== Mus musculus Scrg1, Scrapie-responsive protein 1 ==

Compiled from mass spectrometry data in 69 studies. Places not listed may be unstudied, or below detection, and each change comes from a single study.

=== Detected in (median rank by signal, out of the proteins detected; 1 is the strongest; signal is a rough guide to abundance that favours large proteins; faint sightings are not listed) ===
cerebrospinal fluid  #310 of 1800 (5 studies, 190 to 440)
cerebral cortex  #2900 of 6600 (7 studies, 1400 to 3500)
brain  #2900 of 6600 (17 studies, middle half 2600 to 4000)
nucleus accumbens  #2600 of 5400 (1 study)
hippocampus  #2600 of 5000 (20 studies, middle half 2100 to 3100)
ventral tegmental area  #2100 of 3200 (1 study)
hypothalamus  #3200 of 6700 (4 studies, 2500 to 4600)
cerebellum  #3100 of 6000 (3 studies, 3000 to 3200)
corpus callosum  #2900 of 5100 (2 studies, 2100 to 3800)
calvaria  #2900 of 4600 (1 study)
cortex  #3700 of 6700 (1 study)
blood myeloid cells  #3500 of 6000 (1 study)
prefrontal cortex  #3400 of 5100 (3 studies, 3200 to 4200)
astrocytes  #3900 of 6200 (1 study)
striatum  #4400 of 7800 (3 studies, 2700 to 5200)
thalamus  #4900 of 8800 (1 study)
hippocampal graft (Homo sapiens with Mus musculus)  #5300 of 7600 (1 study)

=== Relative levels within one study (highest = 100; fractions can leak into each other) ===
dorsal spinal cord 100

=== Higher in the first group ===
4 weeks vs 1 week of age [brain of C57BL/6J mice]: 4.9-fold (n=9)

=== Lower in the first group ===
CMTR1 conditional knockout (Emx1-Cre) vs wild type [hippocampus of 10-week-old male mice]: 1.5-fold (n=4)

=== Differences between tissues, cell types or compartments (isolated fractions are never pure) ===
dorsal spinal cord vs dorsal root ganglia [Mus musculus]: quantified only in Spinal cord (n=6)